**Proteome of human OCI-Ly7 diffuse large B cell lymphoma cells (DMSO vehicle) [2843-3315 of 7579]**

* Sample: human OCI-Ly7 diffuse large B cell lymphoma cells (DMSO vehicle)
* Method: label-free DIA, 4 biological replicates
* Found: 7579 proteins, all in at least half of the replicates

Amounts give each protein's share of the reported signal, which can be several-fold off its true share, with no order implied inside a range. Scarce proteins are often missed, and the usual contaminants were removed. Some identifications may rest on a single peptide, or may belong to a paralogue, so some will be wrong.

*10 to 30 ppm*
* AAR2 Protein AAR2 homolog
* ABCB8/TAP2/ABCB10 Mitochondrial potassium channel ATP-binding subunit
* ABHD11 sn-1-specific diacylglycerol lipase ABHD11
* ABI3 ABI gene family member 3
* ACAA1 3-ketoacyl-CoA thiolase, peroxisomal
* ACD Adrenocortical dysplasia protein homolog
* ADAM19 Disintegrin and metalloproteinase domain-containing protein 19
* ADISSP Adipose-secreted signaling protein
* ADPRS ADP-ribosylhydrolase ARH3
* AGK Acylglycerol kinase, mitochondrial
* ALG5 Dolichyl-phosphate beta-glucosyltransferase
* ALG8 Dolichyl pyrophosphate Glc1Man9GlcNAc2 alpha-1,3-glucosyltransferase
* AP2A2 AP-2 complex subunit alpha-2
* ARFGAP3 ADP-ribosylation factor GTPase-activating protein 3
* ARFGEF1/ARFGEF2 Brefeldin A-inhibited guanine nucleotide-exchange protein 1
* ARFIP1 Arfaptin-1
* ARID1A AT-rich interactive domain-containing protein 1A
* ARID3A AT-rich interactive domain-containing protein 3A
* ARIH1 E3 ubiquitin-protein ligase ARIH1
* ARL1 ADP-ribosylation factor-like protein 1
* ARL6IP4 ADP-ribosylation factor-like protein 6-interacting protein 4
* ARMC8 Armadillo repeat-containing protein 8
* ARMCX3 Armadillo repeat-containing X-linked protein 3
* ASCC3 Activating signal cointegrator 1 complex subunit 3
* ASPSCR1 Tether containing UBX domain for GLUT4
* ATAD1 Outer mitochondrial transmembrane helix translocase
* ATAD2 ATPase family AAA domain-containing protein 2
* ATP11C Phospholipid-transporting ATPase IG
* ATP1B1 Sodium/potassium-transporting ATPase subunit beta-1
* ATP6V0A2 V-type proton ATPase 116 kDa subunit a 2
* ATP6V1D V-type proton ATPase subunit D
* ATXN2 Ataxin-2
* B3GAT3 Galactosylgalactosylxylosylprotein 3-beta-glucuronosyltransferase 3
* BAG1 BAG family molecular chaperone regulator 1
* BAZ1A Bromodomain adjacent to zinc finger domain protein 1A
* BCS1L Mitochondrial chaperone BCS1
* BIN3 Bridging integrator 3
* BLM RecQ-like DNA helicase BLM
* BOD1L1 Biorientation of chromosomes in cell division protein 1-like 1
* C17orf75 Protein Njmu-R1
* C1GALT1 Glycoprotein-N-acetylgalactosamine 3-beta-galactosyltransferase 1
* C9orf40 Uncharacterized protein C9orf40
* CAMK2D/CAMK2G/CAMK2B/… Calcium/calmodulin-dependent protein kinase type II subunit delta
* CASC3 Protein CASC3
* CASP2 Caspase-2
* CC2D1A Coiled-coil and C2 domain-containing protein 1A
* CCDC12 Coiled-coil domain-containing protein 12
* CCNB2 G2/mitotic-specific cyclin-B2
* CCNK Cyclin-K
* CCZ1B/CCZ1 Vacuolar fusion protein CCZ1 homolog B
* CD63 CD63 antigen
* CD9 CD9 antigen
* CDC27 Cell division cycle protein 27 homolog
* CDCA7 Cell division cycle-associated protein 7
* CDIPT CDP-diacylglycerol--inositol 3-phosphatidyltransferase
* CDK2 Cyclin-dependent kinase 2
* CDK6 Cyclin-dependent kinase 6
* CELF2 CUGBP Elav-like family member 2
* CENPH Centromere protein H
* CEP55 Centrosomal protein of 55 kDa
* CFDP1 Craniofacial development protein 1
* CGGBP1 CGG triplet repeat-binding protein 1
* CHAF1B Chromatin assembly factor 1 subunit B
* CHCHD2 Coiled-coil-helix-coiled-coil-helix domain-containing protein 2
* CIT Citron Rho-interacting kinase
* CKS2 Cyclin-dependent kinases regulatory subunit 2
* CLTB Clathrin light chain B
* CMAS N-acylneuraminate cytidylyltransferase
* CMTR1 Cap-specific mRNA (nucleoside-2'-O-)-methyltransferase 1
* CNOT10 CCR4-NOT transcription complex subunit 10
* CNOT2 CCR4-NOT transcription complex subunit 2
* CNPY4 Protein canopy homolog 4
* COG5 Conserved oligomeric Golgi complex subunit 5
* COQ5 2-methoxy-6-polyprenyl-1,4-benzoquinol methylase, mitochondrial
* COQ9 Ubiquinone biosynthesis protein COQ9, mitochondrial
* COX6A1 Cytochrome c oxidase subunit 6A1, mitochondrial
* COX7B Cytochrome c oxidase subunit 7B, mitochondrial
* CPT2 Carnitine O-palmitoyltransferase 2, mitochondrial
* CRBN Protein cereblon
* CRNKL1 Crooked neck-like protein 1
* CTSC Dipeptidyl peptidase 1
* CYB561A3 Lysosomal membrane ascorbate-dependent ferrireductase CYB561A3
* CYB5R1 NADH-cytochrome b5 reductase 1
* CYP20A1 Cytochrome P450 20A1
* DCAF1 DDB1- and CUL4-associated factor 1
* DCAF7 DDB1- and CUL4-associated factor 7
* DCP1A mRNA-decapping enzyme 1A
* DDX10 Probable ATP-dependent RNA helicase DDX10
* DDX49 Probable ATP-dependent RNA helicase DDX49
* DDX52 Probable ATP-dependent RNA helicase DDX52
* DDX54 ATP-dependent RNA helicase DDX54
* DEF6 Differentially expressed in FDCP 6 homolog
* DEGS1 Sphingolipid delta(4)-desaturase DES1
* DGKZ Diacylglycerol kinase zeta
* DHODH Dihydroorotate dehydrogenase (quinone), mitochondrial
* DHPS Deoxyhypusine synthase
* DHX29 ATP-dependent RNA helicase DHX29
* DIS3L DIS3-like exonuclease 1
* DIS3L2 DIS3-like exonuclease 2
* DLG1 Disks large homolog 1
* DNAAF10 Dynein axonemal assembly factor 10
* DNAAF5 Dynein axonemal assembly factor 5
* DNAJC13 DnaJ homolog subfamily C member 13
* DNAJC17 DnaJ homolog subfamily C member 17
* DNAJC5 DnaJ homolog subfamily C member 5
* DOCK10 Dedicator of cytokinesis protein 10
* DOK3 Docking protein 3
* DPP9 Dipeptidyl peptidase 9
* ECPAS Proteasome adapter and scaffold protein ECM29
* EED Polycomb protein EED
* EEFSEC Selenocysteine-specific elongation factor
* EHMT1 Histone-lysine N-methyltransferase EHMT1
* EHMT2 Histone-lysine N-methyltransferase EHMT2
* EIF2D Eukaryotic translation initiation factor 2D
* ELOA Elongin-A
* ELP1 Elongator complex protein 1
* EMC3 ER membrane protein complex subunit 3
* EMC8 ER membrane protein complex subunit 8
* EPM2AIP1 EPM2A-interacting protein 1
* ERAL1 GTPase Era, mitochondrial
* ERC1 ELKS/Rab6-interacting/CAST family member 1
* ERG28 Ergosterol biosynthetic protein 28 homolog
* ETS1 Protein C-ets-1
* EXOSC3 Exosome complex component RRP40
* EXOSC5 Exosome complex component RRP46
* EXOSC9 Exosome complex component RRP45
* EZH2/EZH1 Histone-lysine N-methyltransferase EZH2
* FADD FAS-associated death domain protein
* FAM111B Serine protease FAM111B
* FAM241A Uncharacterized protein FAM241A
* FASTKD5 FAST kinase domain-containing protein 5, mitochondrial
* FBXO5 F-box only protein 5
* FBXW11/BTRC F-box/WD repeat-containing protein 11
* FCHO1 F-BAR domain only protein 1
* FLAD1 FAD synthase
* FLOT1 Flotillin-1
* FMC1 Protein FMC1 homolog
* FMR1 Fragile X messenger ribonucleoprotein 1
* FNTB Protein farnesyltransferase subunit beta
* FPGS Folylpolyglutamate synthase, mitochondrial
* FSAF1 40S small subunit processome assembly factor 1
* FTH1 Ferritin heavy chain
* FUNDC2 FUN14 domain-containing protein 2
* FYTTD1 UAP56-interacting factor
* GAPVD1 GTPase-activating protein and VPS9 domain-containing protein 1
* GCC2 GRIP and coiled-coil domain-containing protein 2
* GEMIN6 Gem-associated protein 6
* GEMIN8 Gem-associated protein 8
* GET4 Golgi to ER traffic protein 4 homolog
* GLRX Glutaredoxin-1
* GLYR1 Cytokine-like nuclear factor N-PAC
* GMNN Geminin
* GMPR2 GMP reductase 2
* GNAS Guanine nucleotide-binding protein G(s) subunit alpha isoforms short
* GNL3L Guanine nucleotide-binding protein-like 3-like protein
* GNPNAT1 Glucosamine 6-phosphate N-acetyltransferase
* GOLGA2 Golgin subfamily A member 2
* GOLGB1/PALS2 Golgin subfamily B member 1
* GOLIM4 Golgi integral membrane protein 4
* GOLPH3L Golgi phosphoprotein 3-like
* GPCPD1 Glycerophosphocholine phosphodiesterase GPCPD1
* GPN1 GPN-loop GTPase 1
* GRWD1 Glutamate-rich WD repeat-containing protein 1
* GSK3B Glycogen synthase kinase-3 beta
* GTF2E2 Transcription initiation factor IIE subunit beta
* GTPBP3 5-taurinomethyluridine-[tRNA] synthase subunit GTPB3, mitochondrial
* HAUS1 HAUS augmin-like complex subunit 1
* HDAC7 Histone deacetylase 7
* HDHD2 Haloacid dehalogenase-like hydrolase domain-containing protein 2
* HEATR5B HEAT repeat-containing protein 5B
* HECTD3 E3 ubiquitin-protein ligase HECTD3
* HGS Hepatocyte growth factor-regulated tyrosine kinase substrate
* HINT3 Adenosine 5'-monophosphoramidase HINT3
* HIP1R Huntingtin-interacting protein 1-related protein
* HLTF Helicase-like transcription factor
* HMGCL/HMGCLL1 Hydroxymethylglutaryl-CoA lyase, mitochondrial
* HMGN2 Non-histone chromosomal protein HMG-17
* HPF1 Histone PARylation factor 1
* HPS5 BLOC-2 complex member HPS5
* HSPA13 Heat shock 70 kDa protein 13
* HSPB1 Heat shock protein beta-1
* IFI35 Interferon-induced 35 kDa protein
* IMP3 U3 small nucleolar ribonucleoprotein protein IMP3
* INPP5B Type II inositol 1,4,5-trisphosphate 5-phosphatase
* INTS11 Integrator complex subunit 11
* INTS3 Integrator complex subunit 3
* INTS6 Integrator complex subunit 6
* IRF2 Interferon regulatory factor 2
* ISOC2 Isochorismatase domain-containing protein 2
* ISY1 Pre-mRNA-splicing factor ISY1 homolog
* JAK3 Tyrosine-protein kinase JAK3
* KANK2 KN motif and ankyrin repeat domain-containing protein 2
* KCMF1 E3 ubiquitin-protein ligase KCMF1
* KHDC4 KH homology domain-containing protein 4
* KIAA1143 Uncharacterized protein KIAA1143
* KIFBP KIF-binding protein
* KLC2 Kinesin light chain 2
* KLHL6 Kelch-like protein 6
* KMT2D Histone-lysine N-methyltransferase 2D
* KNSTRN Small kinetochore-associated protein
* LAMTOR3 Ragulator complex protein LAMTOR3
* LDB1/LDB2 LIM domain-binding protein 1
* LEF1/TCF7/TCF7L2 Lymphoid enhancer-binding factor 1
* LRPAP1 Alpha-2-macroglobulin receptor-associated protein
* LRRC14B Leucine-rich repeat-containing protein 14B
* LRRC40 Leucine-rich repeat-containing protein 40
* LRRK1 Leucine-rich repeat serine/threonine-protein kinase 1
* LSM14B Protein LSM14 homolog B
* LXN Latexin
* LZIC Protein LZIC
* MACROH2A1/MACROH2A2 Core histone macro-H2A.1
* MALT1 Mucosa-associated lymphoid tissue lymphoma translocation protein 1
* MAPK14/MAPK12/MAPK8/… Mitogen-activated protein kinase 14
* MAVS Mitochondrial antiviral-signaling protein
* MCAT Malonyl-CoA-acyl carrier protein transacylase, mitochondrial
* MCRIP1 Mapk-regulated corepressor-interacting protein 1
* MDC1 Mediator of DNA damage checkpoint protein 1
* MDP1 Magnesium-dependent phosphatase 1
* MED20 Mediator of RNA polymerase II transcription subunit 20
* MEMO1 Protein MEMO1
* METTL1 tRNA (guanine-N(7)-)-methyltransferase
* MFF Mitochondrial fission factor
* MFN1 Mitofusin-1
* MICAL3 [F-actin]-monooxygenase MICAL3
* MIDEAS Mitotic deacetylase-associated SANT domain protein
* MLLT11 Protein AF1q
* MMGT1 ER membrane protein complex subunit 5
* MMUT Methylmalonyl-CoA mutase, mitochondrial
* MOGS Mannosyl-oligosaccharide glucosidase
* MON2 Protein MON2 homolog
* MORF4L2 Mortality factor 4-like protein 2
* MPHOSPH6 M-phase phosphoprotein 6
* MRPL35 Large ribosomal subunit protein bL35m
* MRPL40 Large ribosomal subunit protein mL40
* MRPL50 Large ribosomal subunit protein mL50
* MRPL53 Large ribosomal subunit protein mL53
* MRPL55 Large ribosomal subunit protein mL55
* MRPL57 Large ribosomal subunit protein mL63
* MRPL58 Large ribosomal subunit protein mL62
* MRPS12 Small ribosomal subunit protein uS12m
* MRPS14 Small ribosomal subunit protein uS14m
* MRPS15 Small ribosomal subunit protein uS15m
* MRPS17 Small ribosomal subunit protein uS17m
* MRPS21 Small ribosomal subunit protein bS21m
* MRPS24 Small ribosomal subunit protein uS3m
* MRPS6 Small ribosomal subunit protein bS6m
* MSTO1 Protein misato homolog 1
* MTA1 Metastasis-associated protein MTA1
* MTIF2 Translation initiation factor IF-2, mitochondrial
* MTOR Serine/threonine-protein kinase mTOR
* MYO9B Unconventional myosin-IXb
* NACC1 Nucleus accumbens-associated protein 1
* NAPG Gamma-soluble NSF attachment protein
* NBN Nibrin
* NCAPD3 Condensin-2 complex subunit D3
* NCBP3 Nuclear cap-binding protein subunit 3
* NCSTN Nicastrin
* NDC1 Nucleoporin NDC1
* NDUFA7 NADH dehydrogenase [ubiquinone] 1 alpha subcomplex subunit 7
* NDUFS5 NADH dehydrogenase [ubiquinone] iron-sulfur protein 5
* NFATC2 Nuclear factor of activated T-cells, cytoplasmic 2
* NFYB Nuclear transcription factor Y subunit beta
* NFYC Nuclear transcription factor Y subunit gamma
* NIBAN3 Protein Niban 3
* NIF3L1 NIF3-like protein 1
* NIPSNAP2 Protein NipSnap homolog 2
* NIT1 Deaminated glutathione amidase
* NMI N-myc-interactor
* NOL8 Nucleolar protein 8
* NPLOC4 Nuclear protein localization protein 4 homolog
* NRAS GTPase NRas
* NRBP1 Nuclear receptor-binding protein
* NSUN4 5-cytosine rRNA methyltransferase NSUN4
* NSUN5 28S rRNA (cytosine-C(5))-methyltransferase
* NTPCR Cancer-related nucleoside-triphosphatase
* NUDCD3 NudC domain-containing protein 3
* NUDT11 Diphosphoinositol polyphosphate phosphohydrolase 3-beta
* OAS1 2'-5'-oligoadenylate synthase 1
* OGA Protein O-GlcNAcase
* ORC5 Origin recognition complex subunit 5
* ORC6 Origin recognition complex subunit 6
* ORMDL2/ORMDL3/ORMDL1 ORM1-like protein 2
* PACSIN1 Protein kinase C and casein kinase substrate in neurons protein 1
* PAK1IP1 p21-activated protein kinase-interacting protein 1
* PAN2 PAN2-PAN3 deadenylation complex catalytic subunit PAN2
* PARP2 Poly [ADP-ribose] polymerase 2
* PATZ1/MAZ/VEZF1 POZ-, AT hook-, and zinc finger-containing protein 1
* PAX5/PAX2 Paired box protein Pax-5
* PCID2 PCI domain-containing protein 2
* PCM1 Pericentriolar material 1 protein
* PDCD2L Programmed cell death protein 2-like
* PDXP Chronophin
* PFDN1 Prefoldin subunit 1
* PHF8 Histone lysine demethylase PHF8
* PIH1D1 PIH1 domain-containing protein 1
* PIK3AP1 Phosphoinositide 3-kinase adapter protein 1
* PIK3C3 Phosphatidylinositol 3-kinase catalytic subunit type 3
* PIK3R4 Phosphoinositide 3-kinase regulatory subunit 4
* PLCL2 Inactive phospholipase C-like protein 2
* PLEKHF2 Pleckstrin homology domain-containing family F member 2
* PMF1 Polyamine-modulated factor 1
* PMM2 Phosphomannomutase 2
* PNPO Pyridoxine-5'-phosphate oxidase
* POLD3 DNA polymerase delta subunit 3
* POLH DNA polymerase eta
* POLR1G DNA-directed RNA polymerase I subunit RPA34
* POLR2I DNA-directed RNA polymerase II subunit RPB9
* POLR2J/POLR2J3/POLR2J2 DNA-directed RNA polymerase II subunit RPB11-a
* POM121/POM121C Nuclear envelope pore membrane protein POM 121
* POP1 Ribonucleases P/MRP protein subunit POP1
* PPCS Phosphopantothenate--cysteine ligase
* PPIL2 RING-type E3 ubiquitin-protein ligase PPIL2
* PPM1B Protein phosphatase 1B
* PPP1R12A Protein phosphatase 1 regulatory subunit 12A
* PRAF2 PRA1 family protein 2
* PRCC Proline-rich protein PRCC
* PRCP Lysosomal Pro-X carboxypeptidase
* PRDM10 PR domain zinc finger protein 10
* PREP Prolyl endopeptidase
* PRKAA1/PRKAA2 5'-AMP-activated protein kinase catalytic subunit alpha-1
* PRKAG1 5'-AMP-activated protein kinase subunit gamma-1
* PRKAR1A cAMP-dependent protein kinase type I-alpha regulatory subunit
* PRKRIP1 PRKR-interacting protein 1
* PRMT3 Protein arginine N-methyltransferase 3
* PRPF38B Pre-mRNA-splicing factor 38B
* PRRC2B Protein PRRC2B
* PTBP2 Polypyrimidine tract-binding protein 2
* PTER N-acetyltaurine hydrolase
* PTPRS Receptor-type tyrosine-protein phosphatase S
* PTTG1IP Pituitary tumor-transforming gene 1 protein-interacting protein
* PYHIN1 Pyrin and HIN domain-containing protein 1
* QPCTL Glutaminyl-peptide cyclotransferase-like protein
* RAB33B Ras-related protein Rab-33B
* RAB3D/RAP1A/RAP1B Ras-related protein Rab-3D
* RAB5B Ras-related protein Rab-5B
* RABEP2 Rab GTPase-binding effector protein 2
* RAF1/ARAF/BRAF RAF proto-oncogene serine/threonine-protein kinase
* RAPGEF1 Rap guanine nucleotide exchange factor 1
* RBBP8 DNA endonuclease RBBP8
* RBIS Ribosomal biogenesis factor
* RBM41 RNA-binding protein 41
* RBM42 RNA-binding protein 42
* RDH13 Retinol dehydrogenase 13
* RDH14 Retinol dehydrogenase 14
* RECQL4 ATP-dependent DNA helicase Q4
* RER1 Protein RER1
* RETREG3 Reticulophagy regulator 3
* RFX7 DNA-binding protein RFX7
* RGS10 Regulator of G-protein signaling 10
* RIDA 2-iminobutanoate/2-iminopropanoate deaminase
* RIF1 Telomere-associated protein RIF1
* RMDN1 Regulator of microtubule dynamics protein 1
* RMI2 RecQ-mediated genome instability protein 2
* RNF113A E3 ubiquitin-protein ligase RNF113A
* RNF123 E3 ubiquitin-protein ligase RNF123
* RNF181 E3 ubiquitin-protein ligase RNF181
* RNGTT mRNA-capping enzyme
* ROCK1 Rho-associated protein kinase 1
* RP2 Protein XRP2
* RPP25L Ribonuclease P protein subunit p25-like protein
* RSBN1 Lysine-specific demethylase 9
* RSBN1L Lysine-specific demethylase RSBN1L
* RTN4IP1 NAD(P)H oxidoreductase RTN4IP1, mitochondrial
* SAP30 Histone deacetylase complex subunit SAP30
* SAPCD2 Suppressor APC domain-containing protein 2
* SCAMP1 Secretory carrier-associated membrane protein 1
* SCML2 Sex comb on midleg-like protein 2
* SEPHS1 Selenide, water dikinase 1
* SETD7 Histone-lysine N-methyltransferase SETD7
* SF3B5 Splicing factor 3B subunit 5
* SFN 14-3-3 protein sigma
* SFXN4 Sideroflexin-4
* SHPK Sedoheptulokinase
* SKA3 Spindle and kinetochore-associated protein 3
* SLC25A10 Mitochondrial dicarboxylate carrier
* SLC25A14 Brain mitochondrial carrier protein 1
* SLC25A20 Mitochondrial carnitine/acylcarnitine carrier protein
* SLC26A6 Solute carrier family 26 member 6
* SLC35F6 Solute carrier family 35 member F6
* SLC38A5 Sodium-coupled neutral amino acid transporter 5
* SLC39A14 Metal cation symporter ZIP14
* SLC44A1 Choline transporter-like protein 1
* SLC44A2 Choline transporter-like protein 2
* SLC4A1AP Kanadaptin
* SMARCD1 SWI/SNF-related matrix-associated actin-dependent regulator of chromatin subfamily D member 1
* SMCHD1 Structural maintenance of chromosomes flexible hinge domain-containing protein 1
* SPAG7 Sperm-associated antigen 7
* SPIN1 Spindlin-1
* SQLE Squalene monooxygenase
* SRP19 Signal recognition particle 19 kDa protein
* SSBP2 Single-stranded DNA-binding protein 2
* ST14 Suppressor of tumorigenicity 14 protein
* STARD7 StAR-related lipid transfer protein 7, mitochondrial
* STAT5B/STAT5A Signal transducer and activator of transcription 5B
* STAU1 Double-stranded RNA-binding protein Staufen homolog 1
* STEEP1 STING ER exit protein
* STK26 Serine/threonine-protein kinase 26
* STXBP5 Syntaxin-binding protein 5
* SUN2 SUN domain-containing protein 2
* SURF6 Surfeit locus protein 6
* SUZ12 Polycomb protein SUZ12
* TACC3 Transforming acidic coiled-coil-containing protein 3
* TAX1BP1 Tax1-binding protein 1
* TBK1 Serine/threonine-protein kinase TBK1
* TELO2 Telomere length regulation protein TEL2 homolog
* TEX264 Testis-expressed protein 264
* TFAP4 Transcription factor AP-4
* TFIP11 Tuftelin-interacting protein 11
* THNSL1 Threonine synthase-like 1
* THOC5 THO complex subunit 5
* THOC6 THO complex subunit 6
* THUMPD3 tRNA (guanine(6)-N(2))-methyltransferase THUMP3
* TIMM13 Mitochondrial import inner membrane translocase subunit Tim13
* TIMM17A Mitochondrial import inner membrane translocase subunit Tim17-A
* TIMMDC1 Complex I assembly factor TIMMDC1, mitochondrial
* TM7SF2 Delta(14)-sterol reductase TM7SF2
* TM9SF2 Transmembrane 9 superfamily member 2
* TM9SF4 Transmembrane 9 superfamily member 4
* TMED3 Transmembrane emp24 domain-containing protein 3
* TMEM126A Transmembrane protein 126A
* TMEM167A Protein kish-A
* TMEM230 Transmembrane protein 230
* TMT1A Thiol S-methyltransferase TMT1A
* TNFAIP8 Tumor necrosis factor alpha-induced protein 8
* TNPO2 Transportin-2
* TOE1 Target of EGR1 protein 1
* TOMM20 Mitochondrial import receptor subunit TOM20 homolog
* TOP3A DNA topoisomerase 3-alpha
* TP53BP1 TP53-binding protein 1
* TP53INP2 Tumor protein p53-inducible nuclear protein 2
* TPRKB EKC/KEOPS complex subunit TPRKB
* TRAPPC1 Trafficking protein particle complex subunit 1
* TRAPPC5 Trafficking protein particle complex subunit 5
* TRIM59 Tripartite motif-containing protein 59
* TRUB1 Pseudouridylate synthase TRUB1
* TUT1 Speckle targeted PIP5K1A-regulated poly(A) polymerase
* TXLNG Gamma-taxilin
* TXNRD2 Thioredoxin reductase 2, mitochondrial
* UBE2E2/UBE2E3/UBE2E1 Ubiquitin-conjugating enzyme E2 E2
* UBR7 Putative E3 ubiquitin-protein ligase UBR7
* UBXN7 UBX domain-containing protein 7
* UIMC1 BRCA1-A complex subunit RAP80
* URB2 Unhealthy ribosome biogenesis protein 2 homolog
* USP15 Ubiquitin carboxyl-terminal hydrolase 15
* USP24 Ubiquitin carboxyl-terminal hydrolase 24
* USP9X/USP9Y Ubiquitin carboxyl-terminal hydrolase 9X
* UTP11 Probable U3 small nucleolar RNA-associated protein 11
* UTP25 U3 small nucleolar RNA-associated protein 25 homolog
* VAMP7 Vesicle-associated membrane protein 7
* VPS11 Vacuolar protein sorting-associated protein 11 homolog
* VPS13C Intermembrane lipid transfer protein VPS13C
* VPS16 Vacuolar protein sorting-associated protein 16 homolog
* VPS25 Vacuolar protein-sorting-associated protein 25
* VPS33A Vacuolar protein sorting-associated protein 33A
* VPS39 Vam6/Vps39-like protein
* WAC WW domain-containing adapter protein with coiled-coil
* WAPL Wings apart-like protein homolog
* WASF1 Actin-binding protein WASF1
* WASHC2A/WASHC2C WASH complex subunit 2A
* WASHC5 WASH complex subunit 5
* WIZ Protein Wiz
* XRCC4 DNA repair protein XRCC4
* YJU2 Splicing factor YJU2
* ZBTB8OS Protein archease
* ZC3HC1 Zinc finger C3HC-type protein 1
* ZCCHC8 Zinc finger CCHC domain-containing protein 8
* ZHX2 Zinc fingers and homeoboxes protein 2
* ZMPSTE24 CAAX prenyl protease 1 homolog
* ZNF24 Zinc finger protein 24
* ZNF316 Zinc finger protein 316
* ZNF384 Zinc finger protein 384
* ZNF787 Zinc finger protein 787
* ZNHIT6 Box C/D snoRNA protein 1